Phosducin-like protein 3-like protein (PDCL3), Equus caballus

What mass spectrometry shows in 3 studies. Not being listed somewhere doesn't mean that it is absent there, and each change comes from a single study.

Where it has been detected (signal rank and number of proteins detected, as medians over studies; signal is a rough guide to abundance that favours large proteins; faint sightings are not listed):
- left atrium  #1700 of 3500 (2 studies, 1200 to 2200)
- myofibroblasts  #1600 of 3200 (1 study)
- left ventricle  #2000 of 4500 (1 study)
- right atrium  #2200 of 4800 (1 study)
- right ventricle  #2200 of 4600 (1 study)